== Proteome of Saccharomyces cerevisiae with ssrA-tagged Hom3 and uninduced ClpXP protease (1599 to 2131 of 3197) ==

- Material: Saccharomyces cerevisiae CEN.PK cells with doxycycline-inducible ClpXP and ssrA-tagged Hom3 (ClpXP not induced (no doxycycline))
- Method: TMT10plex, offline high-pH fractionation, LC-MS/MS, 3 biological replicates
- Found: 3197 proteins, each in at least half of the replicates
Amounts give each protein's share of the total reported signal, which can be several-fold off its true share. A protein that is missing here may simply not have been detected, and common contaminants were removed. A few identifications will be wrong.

{"gene": "NPL6", "amount (ppm)": 110}
{"gene": "YHC1", "amount (ppm)": 110}
{"gene": "IRR1", "amount (ppm)": 110}
{"gene": "CTK1", "amount (ppm)": 110}
{"gene": "TKL2", "amount (ppm)": 110}
{"gene": "CAB2", "amount (ppm)": 110}
{"gene": "SSL2", "amount (ppm)": 110}
{"gene": "HSE1", "amount (ppm)": 110}
{"gene": "HTB1", "amount (ppm)": 110}
{"gene": "PNT1", "amount (ppm)": 110}
{"gene": "COG8", "amount (ppm)": 110}
{"gene": "PHO2", "amount (ppm)": 110}
{"gene": "NMA1", "amount (ppm)": 110}
{"gene": "MRP20", "amount (ppm)": 110}
{"gene": "RPL33A", "amount (ppm)": 110}
{"gene": "MRPL36", "amount (ppm)": 110}
{"gene": "DDI1", "amount (ppm)": 110}
{"gene": "RPP1", "amount (ppm)": 110}
{"gene": "UFD4", "amount (ppm)": 110}
{"gene": "DYN1", "amount (ppm)": 110}
{"gene": "NNF2", "amount (ppm)": 110}
{"gene": "ZRC1", "amount (ppm)": 110}
{"gene": "RSC2", "amount (ppm)": 110}
{"gene": "TRM44", "amount (ppm)": 110}
{"gene": "SPO14", "amount (ppm)": 110}
{"gene": "RNT1", "amount (ppm)": 110}
{"gene": "SOP4", "amount (ppm)": 110}
{"gene": "ALD5", "amount (ppm)": 110}
{"gene": "TOM20", "amount (ppm)": 110}
{"gene": "LOS1", "amount (ppm)": 110}
{"gene": "YOR020W-A", "amount (ppm)": 110}
{"gene": "MCM5", "amount (ppm)": 110}
{"gene": "MRPL50", "amount (ppm)": 110}
{"gene": "YHR112C", "amount (ppm)": 110}
{"gene": "ARP3", "amount (ppm)": 110}
{"gene": "LAM6", "amount (ppm)": 110}
{"gene": "REG1", "amount (ppm)": 110}
{"gene": "UFD1", "amount (ppm)": 110}
{"gene": "HAT1", "amount (ppm)": 110}
{"gene": "VMS1", "amount (ppm)": 110}
{"gene": "YPR098C", "amount (ppm)": 110}
{"gene": "CDC42", "amount (ppm)": 110}
{"gene": "MTD1", "amount (ppm)": 110}
{"gene": "OSH3", "amount (ppm)": 110}
{"gene": "CBK1", "amount (ppm)": 110}
{"gene": "RCF1", "amount (ppm)": 110}
{"gene": "GTS1", "amount (ppm)": 110}
{"gene": "SEC10", "amount (ppm)": 110}
{"gene": "TPO5", "amount (ppm)": 110}
{"gene": "BNA4", "amount (ppm)": 110}
{"gene": "SAM37", "amount (ppm)": 110}
{"gene": "SNU114", "amount (ppm)": 110}
{"gene": "PDH1", "amount (ppm)": 110}
{"gene": "SCO1", "amount (ppm)": 110}
{"gene": "ROY1", "amount (ppm)": 110}
{"gene": "HSP10", "amount (ppm)": 110}
{"gene": "ARC19", "amount (ppm)": 110}
{"gene": "SMC5", "amount (ppm)": 110}
{"gene": "MRPL20", "amount (ppm)": 110}
{"gene": "VAM7", "amount (ppm)": 110}
{"gene": "RPL9A", "amount (ppm)": 110}
{"gene": "NGG1", "amount (ppm)": 110}
{"gene": "RML2", "amount (ppm)": 110}
{"gene": "PHB2", "amount (ppm)": 110}
{"gene": "BDP1", "amount (ppm)": 110}
{"gene": "SGN1", "amount (ppm)": 110}
{"gene": "BUD21", "amount (ppm)": 110}
{"gene": "YMR074C", "amount (ppm)": 110}
{"gene": "MRP8", "amount (ppm)": 110}
{"gene": "GCD6", "amount (ppm)": 110}
{"gene": "TSR3", "amount (ppm)": 110}
{"gene": "ABZ1", "amount (ppm)": 110}
{"gene": "SCT1", "amount (ppm)": 110}
{"gene": "DBF2", "amount (ppm)": 110}
{"gene": "TMT1", "amount (ppm)": 110}
{"gene": "ORC1", "amount (ppm)": 110}
{"gene": "BUD7", "amount (ppm)": 110}
{"gene": "SLK19", "amount (ppm)": 110}
{"gene": "SEC11", "amount (ppm)": 110}
{"gene": "ARO2", "amount (ppm)": 110}
{"gene": "SPT15", "amount (ppm)": 110}
{"gene": "CDC24", "amount (ppm)": 110}
{"gene": "YKL091C", "amount (ppm)": 110}
{"gene": "FAP1", "amount (ppm)": 110}
{"gene": "TAF4", "amount (ppm)": 110}
{"gene": "NOP10", "amount (ppm)": 110}
{"gene": "FLC3", "amount (ppm)": 110}
{"gene": "YBL036C", "amount (ppm)": 110}
{"gene": "LTE1", "amount (ppm)": 110}
{"gene": "CAF40", "amount (ppm)": 110}
{"gene": "PSP2", "amount (ppm)": 110}
{"gene": "LOA1", "amount (ppm)": 110}
{"gene": "RSC4", "amount (ppm)": 110}
{"gene": "MTW1", "amount (ppm)": 110}
{"gene": "IES6", "amount (ppm)": 110}
{"gene": "HEM1", "amount (ppm)": 110}
{"gene": "PHO13", "amount (ppm)": 100}
{"gene": "YAP1802", "amount (ppm)": 100}
{"gene": "BCH2", "amount (ppm)": 100}
{"gene": "RSC1", "amount (ppm)": 100}
{"gene": "REX4", "amount (ppm)": 100}
{"gene": "CTR86", "amount (ppm)": 100}
{"gene": "YOL107W", "amount (ppm)": 100}
{"gene": "RQC1", "amount (ppm)": 100}
{"gene": "GTT3", "amount (ppm)": 100}
{"gene": "MAL32", "amount (ppm)": 100}
{"gene": "SSO1", "amount (ppm)": 100}
{"gene": "HMT1", "amount (ppm)": 100}
{"gene": "AGE2", "amount (ppm)": 100}
{"gene": "YBR096W", "amount (ppm)": 100}
{"gene": "YPR1", "amount (ppm)": 100}
{"gene": "YCG1", "amount (ppm)": 100}
{"gene": "RRP6", "amount (ppm)": 100}
{"gene": "RIM11", "amount (ppm)": 100}
{"gene": "MYO3", "amount (ppm)": 100}
{"gene": "DUR1,2", "amount (ppm)": 100}
{"gene": "SEC3", "amount (ppm)": 100}
{"gene": "NUP1", "amount (ppm)": 100}
{"gene": "KIN1", "amount (ppm)": 100}
{"gene": "SDH1", "amount (ppm)": 100}
{"gene": "PHO8", "amount (ppm)": 100}
{"gene": "YPP1", "amount (ppm)": 100}
{"gene": "BEM1", "amount (ppm)": 100}
{"gene": "STV1", "amount (ppm)": 100}
{"gene": "MRPL6", "amount (ppm)": 100}
{"gene": "YGR210C", "amount (ppm)": 100}
{"gene": "BAP2", "amount (ppm)": 100}
{"gene": "BRE5", "amount (ppm)": 100}
{"gene": "ITC1", "amount (ppm)": 100}
{"gene": "YPQ1", "amount (ppm)": 100}
{"gene": "NOC4", "amount (ppm)": 100}
{"gene": "SWH1", "amount (ppm)": 100}
{"gene": "NIT3", "amount (ppm)": 100}
{"gene": "SFK1", "amount (ppm)": 100}
{"gene": "RER2", "amount (ppm)": 100}
{"gene": "SMY1", "amount (ppm)": 100}
{"gene": "CAB5", "amount (ppm)": 100}
{"gene": "MKS1", "amount (ppm)": 100}
{"gene": "YPR011C", "amount (ppm)": 100}
{"gene": "SNF2", "amount (ppm)": 99}
{"gene": "FZO1", "amount (ppm)": 99}
{"gene": "NRK1", "amount (ppm)": 99}
{"gene": "MPD1", "amount (ppm)": 99}
{"gene": "SOL2", "amount (ppm)": 99}
{"gene": "PKC1", "amount (ppm)": 99}
{"gene": "ATP10", "amount (ppm)": 99}
{"gene": "AIM6", "amount (ppm)": 98}
{"gene": "CTF4", "amount (ppm)": 98}
{"gene": "HIS3", "amount (ppm)": 98}
{"gene": "RRP4", "amount (ppm)": 98}
{"gene": "RIM20", "amount (ppm)": 98}
{"gene": "COF1", "amount (ppm)": 98}
{"gene": "PFD1", "amount (ppm)": 98}
{"gene": "TMN3", "amount (ppm)": 98}
{"gene": "MRPS8", "amount (ppm)": 98}
{"gene": "SDS22", "amount (ppm)": 97}
{"gene": "SHE4", "amount (ppm)": 97}
{"gene": "ABF1", "amount (ppm)": 97}
{"gene": "NUT1", "amount (ppm)": 97}
{"gene": "POS5", "amount (ppm)": 97}
{"gene": "SER33", "amount (ppm)": 97}
{"gene": "BCY1", "amount (ppm)": 97}
{"gene": "MRPL27", "amount (ppm)": 97}
{"gene": "PDR12", "amount (ppm)": 97}
{"gene": "SSK2", "amount (ppm)": 97}
{"gene": "YPK9", "amount (ppm)": 97}
{"gene": "BRN1", "amount (ppm)": 96}
{"gene": "LSO2", "amount (ppm)": 96}
{"gene": "ETR1", "amount (ppm)": 96}
{"gene": "GDA1", "amount (ppm)": 96}
{"gene": "RTT106", "amount (ppm)": 96}
{"gene": "LRO1", "amount (ppm)": 96}
{"gene": "MHP1", "amount (ppm)": 96}
{"gene": "KGD2", "amount (ppm)": 96}
{"gene": "VMA16", "amount (ppm)": 95}
{"gene": "MAD1", "amount (ppm)": 95}
{"gene": "TAE1", "amount (ppm)": 95}
{"gene": "VPS29", "amount (ppm)": 95}
{"gene": "SKN7", "amount (ppm)": 95}
{"gene": "CWC22", "amount (ppm)": 95}
{"gene": "TAF1", "amount (ppm)": 95}
{"gene": "POA1", "amount (ppm)": 95}
{"gene": "SMT3", "amount (ppm)": 95}
{"gene": "PEX12", "amount (ppm)": 95}
{"gene": "KRE6", "amount (ppm)": 95}
{"gene": "HSH155", "amount (ppm)": 95}
{"gene": "TED1", "amount (ppm)": 95}
{"gene": "IES2", "amount (ppm)": 95}
{"gene": "MRPL23", "amount (ppm)": 95}
{"gene": "LSM1", "amount (ppm)": 95}
{"gene": "PEP5", "amount (ppm)": 95}
{"gene": "PRP24", "amount (ppm)": 94}
{"gene": "PDE2", "amount (ppm)": 94}
{"gene": "PHA2", "amount (ppm)": 94}
{"gene": "ACK1", "amount (ppm)": 94}
{"gene": "TIF35", "amount (ppm)": 94}
{"gene": "SUL1", "amount (ppm)": 94}
{"gene": "YSC84", "amount (ppm)": 94}
{"gene": "DAM1", "amount (ppm)": 94}
{"gene": "HFA1", "amount (ppm)": 94}
{"gene": "RPC25", "amount (ppm)": 93}
{"gene": "CMK1", "amount (ppm)": 93}
{"gene": "PIH1", "amount (ppm)": 93}
{"gene": "LCB3", "amount (ppm)": 93}
{"gene": "LPL1", "amount (ppm)": 93}
{"gene": "NAS6", "amount (ppm)": 93}
{"gene": "GDH2", "amount (ppm)": 93}
{"gene": "YMD8", "amount (ppm)": 93}
{"gene": "FUI1", "amount (ppm)": 93}
{"gene": "EXO84", "amount (ppm)": 93}
{"gene": "YOR385W", "amount (ppm)": 92}
{"gene": "APS1", "amount (ppm)": 92}
{"gene": "RPM2", "amount (ppm)": 92}
{"gene": "RET3", "amount (ppm)": 92}
{"gene": "SNF7", "amount (ppm)": 92}
{"gene": "TPK3", "amount (ppm)": 92}
{"gene": "CDC14", "amount (ppm)": 92}
{"gene": "CMC2", "amount (ppm)": 92}
{"gene": "YMR315W", "amount (ppm)": 92}
{"gene": "ASK10", "amount (ppm)": 92}
{"gene": "YSC83", "amount (ppm)": 91}
{"gene": "HOF1", "amount (ppm)": 91}
{"gene": "LSC2", "amount (ppm)": 91}
{"gene": "OSM1", "amount (ppm)": 91}
{"gene": "MRPS12", "amount (ppm)": 91}
{"gene": "RPS30A", "amount (ppm)": 91}
{"gene": "HDA2", "amount (ppm)": 91}
{"gene": "ERP2", "amount (ppm)": 91}
{"gene": "SPE4", "amount (ppm)": 91}
{"gene": "IGO2", "amount (ppm)": 90}
{"gene": "UFO1", "amount (ppm)": 90}
{"gene": "ECM21", "amount (ppm)": 90}
{"gene": "TFB4", "amount (ppm)": 90}
{"gene": "CAR2", "amount (ppm)": 90}
{"gene": "HSL1", "amount (ppm)": 90}
{"gene": "SUB1", "amount (ppm)": 90}
{"gene": "TIF6", "amount (ppm)": 90}
{"gene": "CHS2", "amount (ppm)": 90}
{"gene": "YRF1-3", "amount (ppm)": 90}
{"gene": "PEX1", "amount (ppm)": 89}
{"gene": "GET2", "amount (ppm)": 89}
{"gene": "PRP16", "amount (ppm)": 89}
{"gene": "PHO85", "amount (ppm)": 89}
{"gene": "PKH1", "amount (ppm)": 89}
{"gene": "MEF1", "amount (ppm)": 89}
{"gene": "AOS1", "amount (ppm)": 89}
{"gene": "CDC43", "amount (ppm)": 89}
{"gene": "YOR289W", "amount (ppm)": 89}
{"gene": "CHS5", "amount (ppm)": 89}
{"gene": "GPI10", "amount (ppm)": 89}
{"gene": "OPI1", "amount (ppm)": 89}
{"gene": "MRPS28", "amount (ppm)": 88}
{"gene": "COR1", "amount (ppm)": 88}
{"gene": "ERG29", "amount (ppm)": 88}
{"gene": "LTO1", "amount (ppm)": 88}
{"gene": "PRP8", "amount (ppm)": 88}
{"gene": "TPS1", "amount (ppm)": 88}
{"gene": "TOR2", "amount (ppm)": 88}
{"gene": "STU2", "amount (ppm)": 88}
{"gene": "MDR1", "amount (ppm)": 88}
{"gene": "SIT4", "amount (ppm)": 88}
{"gene": "YJR124C", "amount (ppm)": 88}
{"gene": "NAT3", "amount (ppm)": 87}
{"gene": "SEG1", "amount (ppm)": 87}
{"gene": "SWR1", "amount (ppm)": 87}
{"gene": "RPN10", "amount (ppm)": 87}
{"gene": "PRS5", "amount (ppm)": 87}
{"gene": "CSC1", "amount (ppm)": 87}
{"gene": "IST1", "amount (ppm)": 87}
{"gene": "RTT103", "amount (ppm)": 87}
{"gene": "PHS1", "amount (ppm)": 87}
{"gene": "PAN3", "amount (ppm)": 86}
{"gene": "SNX3", "amount (ppm)": 86}
{"gene": "PAL1", "amount (ppm)": 86}
{"gene": "SHR3", "amount (ppm)": 86}
{"gene": "MAM3", "amount (ppm)": 86}
{"gene": "ARC18", "amount (ppm)": 86}
{"gene": "STB5", "amount (ppm)": 86}
{"gene": "JJJ3", "amount (ppm)": 86}
{"gene": "YOL057W", "amount (ppm)": 86}
{"gene": "TEX1", "amount (ppm)": 86}
{"gene": "RIP1", "amount (ppm)": 86}
{"gene": "YGL114W", "amount (ppm)": 86}
{"gene": "GNP1", "amount (ppm)": 86}
{"gene": "ALG1", "amount (ppm)": 86}
{"gene": "BCD1", "amount (ppm)": 86}
{"gene": "EMC10", "amount (ppm)": 85}
{"gene": "BEM4", "amount (ppm)": 85}
{"gene": "YJL213W", "amount (ppm)": 85}
{"gene": "TRM11", "amount (ppm)": 85}
{"gene": "SPP41", "amount (ppm)": 85}
{"gene": "SEC28", "amount (ppm)": 85}
{"gene": "GLO1", "amount (ppm)": 85}
{"gene": "SWA2", "amount (ppm)": 85}
{"gene": "YKL063C", "amount (ppm)": 84}
{"gene": "BUL1", "amount (ppm)": 84}
{"gene": "PRE1", "amount (ppm)": 84}
{"gene": "SWS2", "amount (ppm)": 84}
{"gene": "PUF4", "amount (ppm)": 84}
{"gene": "SKG3", "amount (ppm)": 84}
{"gene": "RIF1", "amount (ppm)": 84}
{"gene": "BNI5", "amount (ppm)": 84}
{"gene": "SFI1", "amount (ppm)": 84}
{"gene": "SYH1", "amount (ppm)": 84}
{"gene": "MSD1", "amount (ppm)": 84}
{"gene": "VHC1", "amount (ppm)": 84}
{"gene": "PRK1", "amount (ppm)": 84}
{"gene": "FPK1", "amount (ppm)": 84}
{"gene": "AVT5", "amount (ppm)": 83}
{"gene": "NAM2", "amount (ppm)": 83}
{"gene": "SNL1", "amount (ppm)": 83}
{"gene": "PGM2", "amount (ppm)": 83}
{"gene": "MTR10", "amount (ppm)": 83}
{"gene": "FBP26", "amount (ppm)": 83}
{"gene": "MET2", "amount (ppm)": 83}
{"gene": "YPR089W", "amount (ppm)": 83}
{"gene": "CSG2", "amount (ppm)": 83}
{"gene": "FYV7", "amount (ppm)": 83}
{"gene": "YAP1801", "amount (ppm)": 82}
{"gene": "GSY2", "amount (ppm)": 82}
{"gene": "LAS1", "amount (ppm)": 82}
{"gene": "PHO87", "amount (ppm)": 82}
{"gene": "BCH1", "amount (ppm)": 82}
{"gene": "CDC9", "amount (ppm)": 82}
{"gene": "AVT3", "amount (ppm)": 82}
{"gene": "RFX1", "amount (ppm)": 82}
{"gene": "TYR1", "amount (ppm)": 81}
{"gene": "RAD59", "amount (ppm)": 81}
{"gene": "TGL3", "amount (ppm)": 81}
{"gene": "AGP2", "amount (ppm)": 81}
{"gene": "RPL36A", "amount (ppm)": 81}
{"gene": "KTR6", "amount (ppm)": 81}
{"gene": "VPS8", "amount (ppm)": 81}
{"gene": "MGA2", "amount (ppm)": 81}
{"gene": "CWH41", "amount (ppm)": 81}
{"gene": "RPC17", "amount (ppm)": 80}
{"gene": "HYM1", "amount (ppm)": 80}
{"gene": "HPR1", "amount (ppm)": 80}
{"gene": "SWP82", "amount (ppm)": 80}
{"gene": "SCM4", "amount (ppm)": 80}
{"gene": "CIT2", "amount (ppm)": 80}
{"gene": "ETT1", "amount (ppm)": 80}
{"gene": "ARP9", "amount (ppm)": 80}
{"gene": "SEC13", "amount (ppm)": 80}
{"gene": "GRE2", "amount (ppm)": 80}
{"gene": "SLG1", "amount (ppm)": 80}
{"gene": "IRA2", "amount (ppm)": 80}
{"gene": "GOS1", "amount (ppm)": 80}
{"gene": "GPI14", "amount (ppm)": 80}
{"gene": "APD1", "amount (ppm)": 80}
{"gene": "SED5", "amount (ppm)": 80}
{"gene": "OSH6", "amount (ppm)": 80}
{"gene": "PIB2", "amount (ppm)": 80}
{"gene": "NOP6", "amount (ppm)": 80}
{"gene": "FRQ1", "amount (ppm)": 79}
{"gene": "POR1", "amount (ppm)": 79}
{"gene": "BRO1", "amount (ppm)": 79}
{"gene": "NYV1", "amount (ppm)": 79}
{"gene": "GAT1", "amount (ppm)": 79}
{"gene": "TIF34", "amount (ppm)": 79}
{"gene": "IFM1", "amount (ppm)": 79}
{"gene": "MRP13", "amount (ppm)": 79}
{"gene": "ROT2", "amount (ppm)": 79}
{"gene": "CDC21", "amount (ppm)": 79}
{"gene": "NAP1", "amount (ppm)": 79}
{"gene": "VPS20", "amount (ppm)": 79}
{"gene": "GEM1", "amount (ppm)": 79}
{"gene": "MRP2", "amount (ppm)": 79}
{"gene": "NUP116", "amount (ppm)": 79}
{"gene": "YHR045W", "amount (ppm)": 78}
{"gene": "DYS1", "amount (ppm)": 78}
{"gene": "KIN4", "amount (ppm)": 78}
{"gene": "APL1", "amount (ppm)": 78}
{"gene": "ADA2", "amount (ppm)": 78}
{"gene": "SDH3", "amount (ppm)": 78}
{"gene": "HPT1", "amount (ppm)": 78}
{"gene": "NSA1", "amount (ppm)": 78}
{"gene": "BUD6", "amount (ppm)": 77}
{"gene": "RHO2", "amount (ppm)": 77}
{"gene": "ENT2", "amount (ppm)": 77}
{"gene": "BUD32", "amount (ppm)": 77}
{"gene": "RHO3", "amount (ppm)": 77}
{"gene": "AIM34", "amount (ppm)": 77}
{"gene": "POP4", "amount (ppm)": 77}
{"gene": "YLR001C", "amount (ppm)": 77}
{"gene": "ATO3", "amount (ppm)": 77}
{"gene": "GPI13", "amount (ppm)": 77}
{"gene": "DBP8", "amount (ppm)": 76}
{"gene": "ANP1", "amount (ppm)": 76}
{"gene": "CRZ1", "amount (ppm)": 76}
{"gene": "AEP3", "amount (ppm)": 76}
{"gene": "BSC6", "amount (ppm)": 76}
{"gene": "RCY1", "amount (ppm)": 76}
{"gene": "HRB1", "amount (ppm)": 76}
{"gene": "HAP1", "amount (ppm)": 76}
{"gene": "COG5", "amount (ppm)": 76}
{"gene": "MZM1", "amount (ppm)": 76}
{"gene": "RSM22", "amount (ppm)": 76}
{"gene": "PEP4", "amount (ppm)": 76}
{"gene": "TAH11", "amount (ppm)": 76}
{"gene": "ECT1", "amount (ppm)": 76}
{"gene": "SRS2", "amount (ppm)": 75}
{"gene": "MID2", "amount (ppm)": 75}
{"gene": "AVT1", "amount (ppm)": 75}
{"gene": "HEM15", "amount (ppm)": 75}
{"gene": "GPH1", "amount (ppm)": 75}
{"gene": "CAB3", "amount (ppm)": 75}
{"gene": "FOB1", "amount (ppm)": 75}
{"gene": "CUZ1", "amount (ppm)": 75}
{"gene": "UBP10", "amount (ppm)": 75}
{"gene": "SWC4", "amount (ppm)": 75}
{"gene": "EDE1", "amount (ppm)": 75}
{"gene": "DPP1", "amount (ppm)": 75}
{"gene": "SBA1", "amount (ppm)": 74}
{"gene": "RIB2", "amount (ppm)": 74}
{"gene": "YML096W", "amount (ppm)": 74}
{"gene": "PIK1", "amount (ppm)": 74}
{"gene": "MNN4", "amount (ppm)": 74}
{"gene": "SPE2", "amount (ppm)": 74}
{"gene": "TEA1", "amount (ppm)": 74}
{"gene": "AVT6", "amount (ppm)": 74}
{"gene": "SUA5", "amount (ppm)": 74}
{"gene": "RIO1", "amount (ppm)": 74}
{"gene": "AVT7", "amount (ppm)": 74}
{"gene": "ECM3", "amount (ppm)": 74}
{"gene": "PTP3", "amount (ppm)": 74}
{"gene": "COX5A", "amount (ppm)": 74}
{"gene": "PUN1", "amount (ppm)": 73}
{"gene": "PNP1", "amount (ppm)": 73}
{"gene": "MAP2", "amount (ppm)": 73}
{"gene": "GLE1", "amount (ppm)": 73}
{"gene": "CUL3", "amount (ppm)": 73}
{"gene": "CAF130", "amount (ppm)": 73}
{"gene": "LSM2", "amount (ppm)": 73}
{"gene": "CIN8", "amount (ppm)": 73}
{"gene": "BET2", "amount (ppm)": 73}
{"gene": "PAH1", "amount (ppm)": 73}
{"gene": "SOK1", "amount (ppm)": 73}
{"gene": "MAG2", "amount (ppm)": 73}
{"gene": "SCS22", "amount (ppm)": 73}
{"gene": "YET3", "amount (ppm)": 73}
{"gene": "RSE1", "amount (ppm)": 73}
{"gene": "PIN2", "amount (ppm)": 72}
{"gene": "DBF20", "amount (ppm)": 72}
{"gene": "ESF2", "amount (ppm)": 72}
{"gene": "MCM4", "amount (ppm)": 72}
{"gene": "PRR1", "amount (ppm)": 72}
{"gene": "MRPL17", "amount (ppm)": 72}
{"gene": "POP1", "amount (ppm)": 72}
{"gene": "YDR131C", "amount (ppm)": 72}
{"gene": "WAR1", "amount (ppm)": 72}
{"gene": "PEP8", "amount (ppm)": 72}
{"gene": "MGR3", "amount (ppm)": 72}
{"gene": "TAF5", "amount (ppm)": 71}
{"gene": "MRPL9", "amount (ppm)": 71}
{"gene": "COX6", "amount (ppm)": 71}
{"gene": "TSC10", "amount (ppm)": 71}
{"gene": "DFG5", "amount (ppm)": 71}
{"gene": "WHI2", "amount (ppm)": 71}
{"gene": "PEX29", "amount (ppm)": 71}
{"gene": "PEX13", "amount (ppm)": 71}
{"gene": "OTU1", "amount (ppm)": 71}
{"gene": "MLC1", "amount (ppm)": 71}
{"gene": "HOC1", "amount (ppm)": 71}
{"gene": "ESC1", "amount (ppm)": 70}
{"gene": "ALG6", "amount (ppm)": 70}
{"gene": "PTK2", "amount (ppm)": 70}
{"gene": "BRL1", "amount (ppm)": 70}
{"gene": "LAG2", "amount (ppm)": 70}
{"gene": "SAK1", "amount (ppm)": 70}
{"gene": "TMA22", "amount (ppm)": 70}
{"gene": "ASI1", "amount (ppm)": 70}
{"gene": "YJL133C-A", "amount (ppm)": 70}
{"gene": "MHT1", "amount (ppm)": 70}
{"gene": "DDP1", "amount (ppm)": 69}
{"gene": "SIP5", "amount (ppm)": 69}
{"gene": "BUD16", "amount (ppm)": 69}
{"gene": "PSY2", "amount (ppm)": 69}
{"gene": "SOK2", "amount (ppm)": 69}
{"gene": "PUB1", "amount (ppm)": 69}
{"gene": "RNY1", "amount (ppm)": 69}
{"gene": "LRP1", "amount (ppm)": 69}
{"gene": "RHB1", "amount (ppm)": 69}
{"gene": "HBN1", "amount (ppm)": 69}
{"gene": "CSF1", "amount (ppm)": 69}
{"gene": "VAM3", "amount (ppm)": 69}
{"gene": "ICE2", "amount (ppm)": 68}
{"gene": "MIP1", "amount (ppm)": 68}
{"gene": "YDL124W", "amount (ppm)": 68}
{"gene": "ARA2", "amount (ppm)": 68}
{"gene": "DAL2", "amount (ppm)": 68}
{"gene": "EPL1", "amount (ppm)": 68}
{"gene": "CIN4", "amount (ppm)": 68}
{"gene": "ASP1", "amount (ppm)": 68}
{"gene": "FYV4", "amount (ppm)": 68}
{"gene": "HEL2", "amount (ppm)": 68}
{"gene": "SAL1", "amount (ppm)": 68}
{"gene": "IMA1", "amount (ppm)": 67}
{"gene": "SLU7", "amount (ppm)": 67}
{"gene": "DSD1", "amount (ppm)": 67}
{"gene": "RBS1", "amount (ppm)": 67}
{"gene": "UBX5", "amount (ppm)": 67}
{"gene": "YPL245W", "amount (ppm)": 67}
{"gene": "BPH1", "amount (ppm)": 67}
{"gene": "BOS1", "amount (ppm)": 67}
{"gene": "MSS51", "amount (ppm)": 67}
{"gene": "SNP1", "amount (ppm)": 67}
{"gene": "FKH1", "amount (ppm)": 67}
{"gene": "MRX12", "amount (ppm)": 67}
{"gene": "JEM1", "amount (ppm)": 67}
{"gene": "DNF3", "amount (ppm)": 67}
{"gene": "CLA4", "amount (ppm)": 66}
{"gene": "YVC1", "amount (ppm)": 66}
{"gene": "CNM67", "amount (ppm)": 66}
{"gene": "RAX2", "amount (ppm)": 66}
{"gene": "MBP1", "amount (ppm)": 66}
{"gene": "IQG1", "amount (ppm)": 66}
{"gene": "YAT2", "amount (ppm)": 66}
{"gene": "MOB1", "amount (ppm)": 66}
{"gene": "MIX23", "amount (ppm)": 66}
{"gene": "URK1", "amount (ppm)": 66}
{"gene": "CEP3", "amount (ppm)": 66}
{"gene": "RQT4", "amount (ppm)": 66}
{"gene": "FYV6", "amount (ppm)": 65}
{"gene": "EXG1", "amount (ppm)": 65}
{"gene": "KAP114", "amount (ppm)": 65}
{"gene": "CCM1", "amount (ppm)": 65}
{"gene": "FMP30", "amount (ppm)": 65}
{"gene": "CDC16", "amount (ppm)": 65}
{"gene": "NAF1", "amount (ppm)": 65}
{"gene": "YFH7", "amount (ppm)": 65}
{"gene": "SPC97", "amount (ppm)": 65}
{"gene": "GPI12", "amount (ppm)": 65}